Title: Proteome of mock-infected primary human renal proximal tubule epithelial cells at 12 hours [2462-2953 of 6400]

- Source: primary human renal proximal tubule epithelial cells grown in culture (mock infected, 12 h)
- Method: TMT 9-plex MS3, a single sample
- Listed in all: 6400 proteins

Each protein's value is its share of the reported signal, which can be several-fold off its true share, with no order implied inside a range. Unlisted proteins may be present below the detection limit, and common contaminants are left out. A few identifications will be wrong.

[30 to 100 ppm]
gene,accession,description
AACS,Q86V21,Acetoacetyl-CoA synthetase
AARS2,Q5JTZ9,"Alanine--tRNA ligase, mitochondrial"
AARSD1,Q9BTE6,Alanyl-tRNA editing protein Aarsd1
AASS,Q9UDR5,"Alpha-aminoadipic semialdehyde synthase, mitochondrial"
ABAT,H3BNQ7,"4-aminobutyrate aminotransferase, mitochondrial"
ABCB1,P08183,ATP-dependent translocase ABCB1
ABCB7,O75027,"Iron-sulfur clusters transporter ABCB7, mitochondrial"
ABCC1,P33527,Multidrug resistance-associated protein 1
ABHD10,Q9NUJ1,"Palmitoyl-protein thioesterase ABHD10, mitochondrial"
ABL1,P00519,Tyrosine-protein kinase ABL1
ABR,Q12979,Active breakpoint cluster region-related protein
ABRAXAS2,Q15018,BRISC complex subunit Abraxas 2
ACAD8,Q9UKU7,"Isobutyryl-CoA dehydrogenase, mitochondrial"
ACBD5,Q5T8D3,Acyl-CoA-binding domain-containing protein 5
ACP6,Q9NPH0,Lysophosphatidic acid phosphatase type 6
ACTR3B,Q9P1U1,Actin-related protein 3B
ADAMTS1,Q9UHI8,A disintegrin and metalloproteinase with thrombospondin motifs 1
ADGRE5,P48960,Adhesion G protein-coupled receptor E5
AIDA,Q96BJ3,"Axin interactor, dorsalization-associated protein"
AKAP1,Q92667,"A-kinase anchor protein 1, mitochondrial"
AKAP17A,Q02040,A-kinase anchor protein 17A
ALDOC,P09972,Fructose-bisphosphate aldolase C
ALG1,Q9BT22,Chitobiosyldiphosphodolichol beta-mannosyltransferase
ANKMY2,Q8IV38,Ankyrin repeat and MYND domain-containing protein 2
AQR,O60306,RNA helicase aquarius
ARFGAP1,Q8N6T3,ADP-ribosylation factor GTPase-activating protein 1
ARFGEF2,Q9Y6D5,Brefeldin A-inhibited guanine nucleotide-exchange protein 2
ARFIP1,P53367,Arfaptin-1
ARL1,F8VYN9,ADP-ribosylation factor-like protein 1
ARL8B,Q9NVJ2,ADP-ribosylation factor-like protein 8B
ARMC1,Q9NVT9,Armadillo repeat-containing protein 1
ARMCX2,Q7L311,Armadillo repeat-containing X-linked protein 2
ARMT1,Q9H993,Damage-control phosphatase ARMT1
ASAP2,O43150,"Arf-GAP with SH3 domain, ANK repeat and PH domain-containing protein 2"
ASMTL,O95671,Probable bifunctional dTTP/UTP pyrophosphatase/methyltransferase protein
ATG16L1,E7EVC7,Autophagy-related protein 16-1
ATL2,Q8NHH9,Atlastin-2
ATP2B4,P23634,Plasma membrane calcium-transporting ATPase 4
ATP2C1,P98194,Calcium-transporting ATPase type 2C member 1
ATP5MJ,P56378,"ATP synthase F(0) complex subunit j, mitochondrial"
ATP8A1,Q9Y2Q0,Phospholipid-transporting ATPase IA
ATP9B,O43861,Probable phospholipid-transporting ATPase IIB
AUH,Q13825,"Methylglutaconyl-CoA hydratase, mitochondrial"
BABAM1,J3KQS6,BRISC and BRCA1-A complex member 1
BAG6,P46379,Large proline-rich protein BAG6
BAZ1A,Q9NRL2,Bromodomain adjacent to zinc finger domain protein 1A
BCL10,O95999,B-cell lymphoma/leukemia 10
BICD1,Q96G01,Protein bicaudal D homolog 1
BMS1,Q14692,Ribosome biogenesis protein BMS1 homolog
BORCS5,Q969J3,BLOC-1-related complex subunit 5
BPNT2,Q9NX62,"Golgi-resident adenosine 3',5'-bisphosphate 3'-phosphatase"
BUD31,P41223,Protein BUD31 homolog
C11orf68,Q9H3H3,UPF0696 protein C11orf68
C7orf25,Q9BPX7,UPF0415 protein C7orf25
CACNA2D1,P54289,Voltage-dependent calcium channel subunit alpha-2/delta-1
CASP3,P42574,Caspase-3
CAVIN3,Q969G5,Caveolae-associated protein 3
CCDC137,I3L0U5,Coiled-coil domain-containing protein 137
CCN2,P29279,CCN family member 2
CCPG1,Q9ULG6,Cell cycle progression protein 1
CCS,O14618,Copper chaperone for superoxide dismutase
CD46,P15529,Membrane cofactor protein
CD58,P19256,Lymphocyte function-associated antigen 3
CD59,P13987,CD59 glycoprotein
CD9,P21926,CD9 antigen
CDCP1,Q9H5V8,CUB domain-containing protein 1
CDK1,P06493,Cyclin-dependent kinase 1
CEBPZ,Q03701,CCAAT/enhancer-binding protein zeta
CEP170B,Q9Y4F5,Centrosomal protein of 170 kDa protein B
CEP250,Q9BV73,Centrosome-associated protein CEP250
CFAP298,P57076,Cilia- and flagella-associated protein 298
CFAP36,Q96G28,Cilia- and flagella-associated protein 36
CFI,E7ETH0,Complement factor I
CHCHD4,Q8N4Q1,Mitochondrial intermembrane space import and assembly protein 40
CHD1,O14646,Chromodomain-helicase-DNA-binding protein 1
CHDH,Q8NE62,"Choline dehydrogenase, mitochondrial"
CHORDC1,Q9UHD1,Cysteine and histidine-rich domain-containing protein 1
CHTOP,Q9Y3Y2,Chromatin target of PRMT1 protein
CIRBP,D6W5Y5,Cold-inducible RNA-binding protein
CIZ1,F5H2X7,Cip1-interacting zinc finger protein
CLCN3,P51790,H(+)/Cl(-) exchange transporter 3
CLIP4,Q8N3C7,CAP-Gly domain-containing linker protein 4
CLMN,Q96JQ2,Calmin
CLPB,Q9H078,Mitochondrial disaggregase
CLPTM1,O96005,Putative lipid scramblase CLPTM1
CLYBL,Q8N0X4,"Citramalyl-CoA lyase, mitochondrial"
CNOT2,Q9NZN8,CCR4-NOT transcription complex subunit 2
COA7,Q96BR5,Cytochrome c oxidase assembly factor 7
COASY,Q13057,Bifunctional coenzyme A synthase
COG2,Q14746,Conserved oligomeric Golgi complex subunit 2
COG4,J3KNI1,Conserved oligomeric Golgi complex subunit 4
COG5,Q9UP83,Conserved oligomeric Golgi complex subunit 5
COIL,P38432,Coilin
COMMD2,Q86X83,COMM domain-containing protein 2
COQ9,O75208,"Ubiquinone biosynthesis protein COQ9, mitochondrial"
COX14,Q96I36,Cytochrome c oxidase assembly protein COX14
COX7C,P15954,"Cytochrome c oxidase subunit 7C, mitochondrial"
CPM,P14384,Carboxypeptidase M
CPNE1,B0QZ18,Copine-1
CRK,P46108,Adapter molecule crk
CROCC,Q5TZA2,Rootletin
CSNK2B,Q5SRQ6,Casein kinase II subunit beta
CSRP1,P21291,Cysteine and glycine-rich protein 1
CST3,P01034,Cystatin-C
CSTF2T,Q9H0L4,Cleavage stimulation factor subunit 2 tau variant
CTBP2,P56545,C-terminal-binding protein 2
CYB5R1,Q9UHQ9,NADH-cytochrome b5 reductase 1
CYFIP1,Q7L576,Cytoplasmic FMR1-interacting protein 1
CYP20A1,Q6UW02,Cytochrome P450 20A1
CYRIB,Q9NUQ9,CYFIP-related Rac1 interactor B
CZIB,Q9NWV4,CXXC motif containing zinc binding protein
DCTN5,Q9BTE1,Dynactin subunit 5
DCXR,Q7Z4W1,L-xylulose reductase
DDT,P30046,D-dopachrome decarboxylase
DDX19A,Q9NUU7,ATP-dependent RNA helicase DDX19A
DDX39A,O00148,ATP-dependent RNA helicase DDX39A
DEK,P35659,Protein DEK
DHCR24,Q15392,Delta(24)-sterol reductase
DHODH,Q02127,"Dihydroorotate dehydrogenase (quinone), mitochondrial"
DHRS7,Q9Y394,Dehydrogenase/reductase SDR family member 7
DHX57,Q6P158,Putative ATP-dependent RNA helicase DHX57
DMAP1,Q9NPF5,DNA methyltransferase 1-associated protein 1
DNAJB12,J3KPS0,DnaJ homolog subfamily B member 12
DNAJC11,Q9NVH1,DnaJ homolog subfamily C member 11
DNAJC2,Q99543,DnaJ homolog subfamily C member 2
DNAJC9,Q8WXX5,DnaJ homolog subfamily C member 9
DOP1B,Q9Y3R5,Protein DOP1B
DPCD,Q9BVM2,Protein DPCD
DPYSL5,Q9BPU6,Dihydropyrimidinase-related protein 5
DTNBP1,Q96EV8,Dysbindin
DUSP3,P51452,Dual specificity protein phosphatase 3
DYNC2H1,Q8NCM8,Cytoplasmic dynein 2 heavy chain 1
ECE1,P42892,Endothelin-converting enzyme 1
EDC3,Q96F86,Enhancer of mRNA-decapping protein 3
EDIL3,O43854,EGF-like repeat and discoidin I-like domain-containing protein 3
EEFSEC,P57772,Selenocysteine-specific elongation factor
EGLN1,Q9GZT9,Egl nine homolog 1
EHMT1,Q9H9B1,Histone-lysine N-methyltransferase EHMT1
EIF2B2,P49770,Translation initiation factor eIF2B subunit beta
EIF2B3,Q9NR50,Translation initiation factor eIF2B subunit gamma
EIF4ENIF1,Q9NRA8,Eukaryotic translation initiation factor 4E transporter
ENOPH1,Q9UHY7,Enolase-phosphatase E1
ENOSF1,Q7L5Y1,Mitochondrial enolase superfamily member 1
EPPK1,P58107,Epiplakin
ERAL1,O75616,"GTPase Era, mitochondrial"
ERAP2,Q6P179,Endoplasmic reticulum aminopeptidase 2
ERGIC1,Q969X5,Endoplasmic reticulum-Golgi intermediate compartment protein 1
ERMP1,Q7Z2K6,Endoplasmic reticulum metallopeptidase 1
ESYT2,A0FGR8,Extended synaptotagmin-2
EXD2,Q9NVH0,Exonuclease 3'-5' domain-containing protein 2
EXOC6B,Q9Y2D4,Exocyst complex component 6B
FAM136A,E7EQY1,Protein FAM136A
FAM162A,Q96A26,Protein FAM162A
FAM210A,Q96ND0,Protein FAM210A
FAM50A,Q14320,Protein FAM50A
FASTKD2,Q9NYY8,"FAST kinase domain-containing protein 2, mitochondrial"
FAU,E9PR30,Ubiquitin-like protein FUBI
FHL3,Q13643,Four and a half LIM domains protein 3
FLRT3,Q9NZU0,Leucine-rich repeat transmembrane protein FLRT3
FLYWCH2,Q96CP2,FLYWCH family member 2
FNBP1,Q96RU3,Formin-binding protein 1
FNDC3A,Q9Y2H6,Fibronectin type-III domain-containing protein 3A
FTO,Q9C0B1,Alpha-ketoglutarate-dependent dioxygenase FTO
GAPVD1,Q14C86,GTPase-activating protein and VPS9 domain-containing protein 1
GATAD2B,Q8WXI9,Transcriptional repressor p66-beta
GDAP1,Q8TB36,Ganglioside-induced differentiation-associated protein 1
GET3,O43681,ATPase GET3
GFM2,Q969S9,"Ribosome-releasing factor 2, mitochondrial"
GGA2,Q9UJY4,ADP-ribosylation factor-binding protein GGA2
GGCX,P38435,Vitamin K-dependent gamma-carboxylase
GLT8D1,Q68CQ7,Glycosyltransferase 8 domain-containing protein 1
GMPPB,Q9Y5P6,Mannose-1-phosphate guanylyltransferase catalytic subunit beta
GNAQ,P50148,Guanine nucleotide-binding protein G(q) subunit alpha
GNE,Q9Y223,Bifunctional UDP-N-acetylglucosamine 2-epimerase/N-acetylmannosamine kinase
GOLT1B,Q9Y3E0,Vesicle transport protein GOT1B
GPATCH8,Q9UKJ3,G patch domain-containing protein 8
GPRIN3,Q6ZVF9,G protein-regulated inducer of neurite outgrowth 3
GTF2H1,P32780,General transcription factor IIH subunit 1
H1-0,P07305,Histone H1.0
H2BC20P,Q6DN03,Putative histone H2B type 2-C
HCCS,P53701,Holocytochrome c-type synthase
HEATR5B,Q9P2D3,HEAT repeat-containing protein 5B
HECTD3,Q5T447,E3 ubiquitin-protein ligase HECTD3
HERC4,Q5GLZ8,Probable E3 ubiquitin-protein ligase HERC4
HIP1,O00291,Huntingtin-interacting protein 1
HLA-A,P04439,"HLA class I histocompatibility antigen, A alpha chain"
HLTF,Q14527,Helicase-like transcription factor
HMGCS1,Q01581,"Hydroxymethylglutaryl-CoA synthase, cytoplasmic"
HNRNPH2,P55795,Heterogeneous nuclear ribonucleoprotein H2
HOOK3,Q86VS8,Protein Hook homolog 3
HPS3,Q969F9,BLOC-2 complex member HPS3
IFT27,Q9BW83,Intraflagellar transport protein 27 homolog
IFT74,Q96LB3,Intraflagellar transport protein 74 homolog
IGBP1,P78318,Immunoglobulin-binding protein 1
IK,Q13123,Protein Red
IKBKG,Q9Y6K9,NF-kappa-B essential modulator
IL6ST,P40189,Interleukin-6 receptor subunit beta
ILKAP,Q9H0C8,Integrin-linked kinase-associated serine/threonine phosphatase 2C
INPPL1,O15357,"Phosphatidylinositol 3,4,5-trisphosphate 5-phosphatase 2"
INTS6,Q9UL03,Integrator complex subunit 6
ITGA1,P56199,Integrin alpha-1
ITPR1,Q14643,"Inositol 1,4,5-trisphosphate-gated calcium channel ITPR1"
IVNS1ABP,Q9Y6Y0,Influenza virus NS1A-binding protein
JPT1,Q9UK76,Jupiter microtubule associated homolog 1
KDM1A,O60341,Lysine-specific histone demethylase 1A
KHDRBS3,O75525,"KH domain-containing, RNA-binding, signal transduction-associated protein 3"
KIAA1191,Q96A73,Putative monooxygenase p33MONOX
KIDINS220,Q9ULH0,Kinase D-interacting substrate of 220 kDa
KIF11,P52732,Kinesin-like protein KIF11
KIF1C,O43896,Kinesin-like protein KIF1C
KIF23,Q02241,Kinesin-like protein KIF23
KIF3A,E9PES4,Kinesin-like protein KIF3A
KIFBP,Q96EK5,KIF-binding protein
KPNA4,O00629,Importin subunit alpha-3
KYAT1,B7Z4W5,Kynurenine--oxoglutarate transaminase 1
LAMTOR3,Q9UHA4,Ragulator complex protein LAMTOR3
LAMTOR5,O43504,Ragulator complex protein LAMTOR5
LANCL2,Q9NS86,LanC-like protein 2
LARP4,Q71RC2,La-related protein 4
LIG4,P49917,DNA ligase 4
LIMD1,Q9UGP4,LIM domain-containing protein 1
LONP2,Q86WA8,"Lon protease homolog 2, peroxisomal"
LOXL2,Q9Y4K0,Lysyl oxidase homolog 2
LPIN1,Q14693,Phosphatidate phosphatase LPIN1
LPIN3,Q9BQK8,Phosphatidate phosphatase LPIN3
LRRC41,Q15345,Leucine-rich repeat-containing protein 41
LSM14A,Q8ND56,Protein LSM14 homolog A
LSM2,Q9Y333,U6 snRNA-associated Sm-like protein LSm2
LSM4,Q9Y4Z0,U6 snRNA-associated Sm-like protein LSm4
LUC7L,Q9NQ29,Putative RNA-binding protein Luc7-like 1
LYAR,Q9NX58,Cell growth-regulating nucleolar protein
LZTFL1,Q9NQ48,Leucine zipper transcription factor-like protein 1
MAEA,E7ESC7,Macrophage erythroblast attacher
MAGOHB,Q96A72,Protein mago nashi homolog 2
MAP2,P11137,Microtubule-associated protein 2
MAP4K5,Q9Y4K4,Mitogen-activated protein kinase kinase kinase kinase 5
MAPK3,P27361,Mitogen-activated protein kinase 3
MARK1,Q9P0L2,Serine/threonine-protein kinase MARK1
MAVS,Q7Z434,Mitochondrial antiviral-signaling protein
MDN1,Q9NU22,Midasin
METAP2,P50579,Methionine aminopeptidase 2
METTL26,Q96S19,Methyltransferase-like 26
MFN2,O95140,Mitofusin-2
MIB1,Q86YT6,E3 ubiquitin-protein ligase MIB1
MINDY3,Q9H8M7,Ubiquitin carboxyl-terminal hydrolase MINDY-3
MIOS,Q9NXC5,GATOR2 complex protein MIOS
MLKL,Q8NB16,Mixed lineage kinase domain-like protein
MMAB,Q96EY8,Corrinoid adenosyltransferase MMAB
MMGT1,Q8N4V1,ER membrane protein complex subunit 5
MON2,Q7Z3U7,Protein MON2 homolog
MOSPD2,Q8NHP6,Motile sperm domain-containing protein 2
MPST,P25325,3-mercaptopyruvate sulfurtransferase
MPZL1,O95297,Myelin protein zero-like protein 1
MRI1,Q9BV20,Methylthioribose-1-phosphate isomerase
MRPL12,P52815,Large ribosomal subunit protein bL12m
MRPL14,Q6P1L8,Large ribosomal subunit protein uL14m
MRPL30,Q8TCC3,Large ribosomal subunit protein uL30m
MRPL40,Q9NQ50,Large ribosomal subunit protein mL40
MRPL46,Q9H2W6,Large ribosomal subunit protein mL46
MRPL50,Q8N5N7,Large ribosomal subunit protein mL50
MRPS18A,Q9NVS2,Large ribosomal subunit protein mL66
MRPS18B,Q9Y676,Small ribosomal subunit protein mS40
MRPS26,Q9BYN8,Small ribosomal subunit protein mS26
MRPS28,Q9Y2Q9,Small ribosomal subunit protein bS1m
MRPS35,P82673,Small ribosomal subunit protein mS35
MRPS6,P82932,Small ribosomal subunit protein bS6m
MRTO4,Q9UKD2,mRNA turnover protein 4 homolog
MT2A,P02795,Metallothionein-2
MTIF3,Q9H2K0,"Translation initiation factor IF-3, mitochondrial"
MTMR1,F8WA39,Myotubularin-related protein 1
MYO9A,B2RTY4,Unconventional myosin-IXa
NAV1,Q8NEY1,Neuron navigator 1
NCAPD2,Q15021,Condensin complex subunit 1
NCSTN,Q92542,Nicastrin
NDUFA2,O43678,NADH dehydrogenase [ubiquinone] 1 alpha subcomplex subunit 2
NDUFA5,Q16718,NADH dehydrogenase [ubiquinone] 1 alpha subcomplex subunit 5
NDUFB10,O96000,NADH dehydrogenase [ubiquinone] 1 beta subcomplex subunit 10
NDUFB11,Q9NX14,"NADH dehydrogenase [ubiquinone] 1 beta subcomplex subunit 11, mitochondrial"
NDUFB3,O43676,NADH dehydrogenase [ubiquinone] 1 beta subcomplex subunit 3
NELFE,P18615,Negative elongation factor E
NIFK,Q9BYG3,MKI67 FHA domain-interacting nucleolar phosphoprotein
NIPBL,Q6KC79,Nipped-B-like protein
NOC2L,Q9Y3T9,Nucleolar complex protein 2 homolog
NOP14,P78316,Nucleolar protein 14
NRBP1,Q9UHY1,Nuclear receptor-binding protein
NSA2,O95478,Ribosome biogenesis protein NSA2 homolog
NT5C3A,Q9H0P0,Cytosolic 5'-nucleotidase 3A
NUBPL,Q8TB37,Iron-sulfur cluster transfer protein NUBPL
NUMB,P49757,Protein numb homolog
NUP88,Q99567,Nuclear pore complex protein Nup88
OSBPL10,Q9BXB5,Oxysterol-binding protein-related protein 10
OSBPL1A,Q9BXW6,Oxysterol-binding protein-related protein 1
OXNAD1,C9JLB7,Oxidoreductase NAD-binding domain-containing protein 1
P3H1,Q32P28,Prolyl 3-hydroxylase 1
PACSIN3,Q9UKS6,Protein kinase C and casein kinase substrate in neurons protein 3
PAF1,Q8N7H5,RNA polymerase II-associated factor 1 homolog
PCYT2,Q99447,Ethanolamine-phosphate cytidylyltransferase
PDHX,O00330,"Pyruvate dehydrogenase protein X component, mitochondrial"
PDPK1,O15530,3-phosphoinositide-dependent protein kinase 1
PDSS2,Q86YH6,All trans-polyprenyl-diphosphate synthase PDSS2
PDZD8,Q8NEN9,PDZ domain-containing protein 8
PDZK1IP1,Q13113,PDZK1-interacting protein 1
PECR,Q9BY49,Peroxisomal trans-2-enoyl-CoA reductase
PEX1,O43933,Peroxisomal ATPase PEX1
PGM2L1,Q6PCE3,"Glucose 1,6-bisphosphate synthase"
PGRMC2,O15173,Membrane-associated progesterone receptor component 2
PHAX,Q9H814,Phosphorylated adapter RNA export protein
PHIP,Q8WWQ0,PH-interacting protein
PHYH,O14832,"Phytanoyl-CoA dioxygenase, peroxisomal"
PI4KB,Q9UBF8,Phosphatidylinositol 4-kinase beta
PIBF1,Q8WXW3,Progesterone-induced-blocking factor 1
PIGT,Q969N2,GPI-anchor transamidase component PIGT
PIK3R4,Q99570,Phosphoinositide 3-kinase regulatory subunit 4
PIP5K1A,A6PW57,Phosphatidylinositol 4-phosphate 5-kinase type-1 alpha
PKLR,P30613,Pyruvate kinase PKLR
PKP4,Q99569,Plakophilin-4
PLD1,Q13393,Phospholipase D1
PLEKHA6,Q5VTI5,Pleckstrin homology domain-containing family A member 6
PLEKHM2,Q8IWE5,Pleckstrin homology domain-containing family M member 2
PLIN4,Q96Q06,Perilipin-4
PNKP,Q96T60,Bifunctional polynucleotide phosphatase/kinase
PNO1,Q9NRX1,RNA-binding protein PNO1
POLA1,A6NMQ1,DNA polymerase alpha catalytic subunit
POLR1B,Q9H9Y6,DNA-directed RNA polymerase I subunit RPA2
PPIL4,Q8WUA2,Peptidyl-prolyl cis-trans isomerase-like 4
PPP1CB,P62140,Serine/threonine-protein phosphatase PP1-beta catalytic subunit
PPP1R13L,Q8WUF5,RelA-associated inhibitor
PPP1R2,P41236,Protein phosphatase inhibitor 2
PPP1R8,Q12972,Nuclear inhibitor of protein phosphatase 1
PPP2CA,P67775,Serine/threonine-protein phosphatase 2A catalytic subunit alpha isoform
PPP2R1B,P30154,Serine/threonine-protein phosphatase 2A 65 kDa regulatory subunit A beta isoform
PRKAB2,O43741,5'-AMP-activated protein kinase subunit beta-2
PRKAR1B,P31321,cAMP-dependent protein kinase type I-beta regulatory subunit
PROM1,O43490,Prominin-1
PRORP,O15091,Mitochondrial ribonuclease P catalytic subunit
PRP4K,Q13523,Serine/threonine-protein kinase PRP4 homolog
PRPF3,O43395,U4/U6 small nuclear ribonucleoprotein Prp3
PRPSAP2,O60256,Phosphoribosyl pyrophosphate synthase-associated protein 2
PSMB6,P28072,Proteasome subunit beta type-6
PTK7,Q13308,Inactive tyrosine-protein kinase 7
PTPN6,P29350,Tyrosine-protein phosphatase non-receptor type 6
PTRH1,Q86Y79,Peptidyl-tRNA hydrolase
PTRH2,J3KQ48,"Peptidyl-tRNA hydrolase 2, mitochondrial"
QKI,Q96PU8,KH domain-containing RNA-binding protein QKI
QNG1,Q5T6V5,Queuosine 5'-phosphate N-glycosylase/hydrolase
RAB15,P59190,Ras-related protein Rab-15
RAB1B,Q9H0U4,Ras-related protein Rab-1B
RAB2A,P61019,Ras-related protein Rab-2A
RAB3B,P20337,Ras-related protein Rab-3B
RAB5B,P61020,Ras-related protein Rab-5B
RACGAP1,Q9H0H5,Rac GTPase-activating protein 1
RAP1A,P62834,Ras-related protein Rap-1A
RAPH1,C9K0J5,Ras-associated and pleckstrin homology domains-containing protein 1
RASA2,Q15283,Ras GTPase-activating protein 2
RBBP7,Q16576,Histone-binding protein RBBP7
RBKS,Q9H477,Ribokinase
RBM12,Q9NTZ6,RNA-binding protein 12
RBM27,Q9P2N5,RNA-binding protein 27
RBM33,Q96EV2,RNA-binding protein 33
RDH11,Q8TC12,Retinol dehydrogenase 11
REXO4,Q9GZR2,RNA exonuclease 4
RMDN2,Q96LZ7,Regulator of microtubule dynamics protein 2
RNF14,Q9UBS8,E3 ubiquitin-protein ligase RNF14
RPA3,P35244,Replication protein A 14 kDa subunit
RRP1,P56182,Ribosomal RNA processing protein 1 homolog A
RRP8,O43159,Ribosomal RNA-processing protein 8
RRS1,Q15050,Ribosome biogenesis regulatory protein homolog
RUFY3,Q7L099,Protein RUFY3
SAP130,Q9H0E3,Histone deacetylase complex subunit SAP130
SARG,Q9BW04,Specifically androgen-regulated gene protein
SCLY,Q96I15,Selenocysteine lyase
SCO1,O75880,"Protein SCO1 homolog, mitochondrial"
SCO2,O43819,"Protein SCO2 homolog, mitochondrial"
SCYL1,Q96KG9,N-terminal kinase-like protein
SEC24A,O95486,Protein transport protein Sec24A
SEC62,Q99442,Translocation protein SEC62
SERF2,P84101,Small EDRK-rich factor 2
SESTD1,Q86VW0,SEC14 domain and spectrin repeat-containing protein 1
SETD2,Q9BYW2,Histone-lysine N-methyltransferase SETD2
SH3GLB1,Q9Y371,Endophilin-B1
SH3GLB2,B7ZC38,Endophilin-B2
SH3KBP1,Q96B97,SH3 domain-containing kinase-binding protein 1
SHANK2,A6NHU9,SH3 and multiple ankyrin repeat domains protein 2
SHROOM2,Q13796,Protein Shroom2
SLAIN2,Q9P270,SLAIN motif-containing protein 2
SMAD4,Q13485,Mothers against decapentaplegic homolog 4
SMN1,Q16637,Survival motor neuron protein
SMYD2,Q9NRG4,N-lysine methyltransferase SMYD2
SNRPB2,P08579,U2 small nuclear ribonucleoprotein B''
SNRPD3,P62318,Small nuclear ribonucleoprotein Sm D3
SNTB2,Q13425,Beta-2-syntrophin
SORT1,Q99523,Sortilin
SPECC1,Q5M775,Cytospin-B
SPG11,Q96JI7,Spatacsin
SPG7,Q9UQ90,Mitochondrial inner membrane m-AAA protease component paraplegin
SPRYD7,Q5W111,SPRY domain-containing protein 7
SQLE,Q14534,Squalene monooxygenase
SQSTM1,Q13501,Sequestosome-1
SRPK1,Q96SB4,SRSF protein kinase 1
SRSF11,Q05519,Serine/arginine-rich splicing factor 11
SRSF2,Q01130,Serine/arginine-rich splicing factor 2
SRSF9,Q13242,Serine/arginine-rich splicing factor 9
SSR4,P51571,Translocon-associated protein subunit delta
STAM2,O75886,Signal transducing adapter molecule 2
STK25,O00506,Serine/threonine-protein kinase 25
STK3,Q13188,Serine/threonine-protein kinase 3
STX17,P56962,Syntaxin-17
STX4,Q12846,Syntaxin-4
STX5,Q13190,Syntaxin-5
SUN2,Q9UH99,SUN domain-containing protein 2
SYNRG,Q9UMZ2,Synergin gamma
TAOK3,Q9H2K8,Serine/threonine-protein kinase TAO3
TAP2,Q03519,Antigen peptide transporter 2
TARS2,Q9BW92,"Threonine--tRNA ligase, mitochondrial"
TAX1BP1,B8ZZD4,Tax1-binding protein 1
TBC1D23,Q9NUY8,TBC1 domain family member 23
TBC1D2B,Q9UPU7,TBC1 domain family member 2B
TBL3,Q12788,Transducin beta-like protein 3
TDP1,Q9NUW8,Tyrosyl-DNA phosphodiesterase 1
TECR,B3KSQ1,Very-long-chain enoyl-CoA reductase
TFB2M,Q9H5Q4,"Dimethyladenosine transferase 2, mitochondrial"
TFG,Q92734,Protein TFG
TFIP11,Q9UBB9,Tuftelin-interacting protein 11
THADA,Q6YHU6,tRNA (32-2'-O)-methyltransferase regulator THADA
THBS2,P35442,Thrombospondin-2
THOC5,Q13769,THO complex subunit 5
TIGAR,Q9NQ88,"Fructose-2,6-bisphosphatase TIGAR"
TIMM10,P62072,Mitochondrial import inner membrane translocase subunit Tim10
TIMM23B,Q5SRD1,Mitochondrial import inner membrane translocase subunit Tim23B
TIMMDC1,Q9NPL8,"Complex I assembly factor TIMMDC1, mitochondrial"
TINAGL1,Q9GZM7,Tubulointerstitial nephritis antigen-like
TM9SF4,Q92544,Transmembrane 9 superfamily member 4
TMEM181,Q9P2C4,Transmembrane protein 181
TMEM192,Q8IY95,Transmembrane protein 192
TMEM263,Q8WUH6,Transmembrane protein 263
TMEM59,Q9BXS4,Transmembrane protein 59
TMF1,P82094,TATA element modulatory factor
TOMM22,Q9NS69,Mitochondrial import receptor subunit TOM22 homolog
TPRN,Q4KMQ1,Taperin
TRAPPC6B,Q86SZ2,Trafficking protein particle complex subunit 6B
TRIM22,Q8IYM9,E3 ubiquitin-protein ligase TRIM22
TRIM33,Q9UPN9,E3 ubiquitin-protein ligase TRIM33
TRIM56,Q9BRZ2,E3 ubiquitin-protein ligase TRIM56
TSC1,Q92574,Hamartin
TSC2,P49815,Tuberin
TSNAX,Q99598,Translin-associated protein X
TST,Q16762,Thiosulfate sulfurtransferase
TTC28,Q96AY4,Tetratricopeptide repeat protein 28
TTC38,Q5R3I4,Tetratricopeptide repeat protein 38
TUBA4A,P68366,Tubulin alpha-4A chain
TUBB4A,P04350,Tubulin beta-4A chain
TYMP,P19971,Thymidine phosphorylase
U2AF1,Q01081,Splicing factor U2AF 35 kDa subunit
UBA3,Q8TBC4,NEDD8-activating enzyme E1 catalytic subunit
UBE2L3,P68036,Ubiquitin-conjugating enzyme E2 L3
UBE2Q1,Q7Z7E8,Ubiquitin-conjugating enzyme E2 Q1
UBFD1,O14562,Ubiquitin domain-containing protein UBFD1
UBR5,O95071,E3 ubiquitin-protein ligase UBR5
UEVLD,Q8IX04,Ubiquitin-conjugating enzyme E2 variant 3
UNC13B,B1AM27,Protein unc-13 homolog B
USP16,Q9Y5T5,Ubiquitin carboxyl-terminal hydrolase 16
USP25,Q9UHP3,Ubiquitin carboxyl-terminal hydrolase 25
USP48,Q86UV5,Ubiquitin carboxyl-terminal hydrolase 48
UXS1,Q8NBZ7,UDP-glucuronic acid decarboxylase 1
VAC14,Q08AM6,Protein VAC14 homolog
VARS2,Q5ST30,"Valine--tRNA ligase, mitochondrial"
VPS37A,Q8NEZ2,Vacuolar protein sorting-associated protein 37A
VPS50,Q96JG6,Syndetin
VRK2,Q86Y07,Serine/threonine-protein kinase VRK2
VTA1,Q9NP79,Vacuolar protein sorting-associated protein VTA1 homolog
VTI1B,Q9UEU0,Vesicle transport through interaction with t-SNAREs homolog 1B
VWA5A,O00534,von Willebrand factor A domain-containing protein 5A
WAPL,Q7Z5K2,Wings apart-like protein homolog
WASHC2C,Q9Y4E1,WASH complex subunit 2C
WASHC4,Q2M389,WASH complex subunit 4
WDR33,Q9C0J8,pre-mRNA 3' end processing protein WDR33
WDR45,Q9Y484,WD repeat domain phosphoinositide-interacting protein 4
WDR46,O15213,WD repeat-containing protein 46
WDR74,Q6RFH5,WD repeat-containing protein 74
WIPF2,Q8TF74,WAS/WASL-interacting protein family member 2
XIAP,P98170,E3 ubiquitin-protein ligase XIAP
YTHDC1,J3QR07,YTH domain-containing protein 1
YTHDC2,Q9H6S0,3'-5' RNA helicase YTHDC2
YY1,P25490,Transcriptional repressor protein YY1
ZC3H11A,O75152,Zinc finger CCCH domain-containing protein 11A
ZC3H7B,Q9UGR2,Zinc finger CCCH domain-containing protein 7B
ZFYVE19,Q96K21,Abscission/NoCut checkpoint regulator
ZHX3,Q9H4I2,Zinc fingers and homeoboxes protein 3
ZNFX1,Q9P2E3,NFX1-type zinc finger-containing protein 1
ZPR1,O75312,Zinc finger protein ZPR1
ZRANB2,O95218,Zinc finger Ran-binding domain-containing protein 2
ZZEF1,O43149,Zinc finger ZZ-type and EF-hand domain-containing protein 1